yjbB – Putative inorganic phosphate export protein YjbB, Escherichia coli

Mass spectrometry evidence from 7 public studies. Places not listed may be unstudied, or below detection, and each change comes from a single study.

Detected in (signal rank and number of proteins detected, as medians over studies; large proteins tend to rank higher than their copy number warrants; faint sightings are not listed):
cultured cells  no. 1500 of 2300 (4 studies, 1300 to 1800)

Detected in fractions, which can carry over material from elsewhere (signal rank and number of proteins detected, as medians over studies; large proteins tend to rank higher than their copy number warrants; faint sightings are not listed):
cultured cells, membrane vesicles, gradient fraction 3  no. 240 of 1600 (1 study)
cultured cells, membrane vesicles, gradient fraction 4  no. 270 of 2000 (1 study)
cultured cells, membrane vesicles, gradient fraction 2  no. 200 of 760 (1 study)
cultured cells, membrane vesicles, gradient fraction 5  no. 450 of 2000 (1 study)
cultured cells, protein aggregates  no. 590 of 2400 (1 study)

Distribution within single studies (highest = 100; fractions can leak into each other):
fractions of cultured cells: membrane vesicles, gradient fraction 4 100, membrane vesicles, gradient fraction 3 96, membrane vesicles, gradient fraction 2 59, membrane vesicles, gradient fraction 5 58, down to membrane vesicles, gradient fraction 8 17

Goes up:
aerobic vs anaerobic growth, wild type — uropathogenic Escherichia coli CFT073 cells grown in MOPS glucose minimal medium — 1.9× (n=3)
hfq deletion vs wild type — Escherichia coli K-12 MG1655 cells grown in Gutnick minimal medium and nitrogen-starved for 24 h — 1.5× (n=3)
5x rnpA49 amplification vs rnpA49 parent, both at 30 C — Escherichia coli K-12 MG1655 cultures — 1.7× (n=2)

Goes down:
5x rnpA49 amplification vs rnpA49 parent, both at 40 C — Escherichia coli K-12 MG1655 cultures — 3.6× (n=2)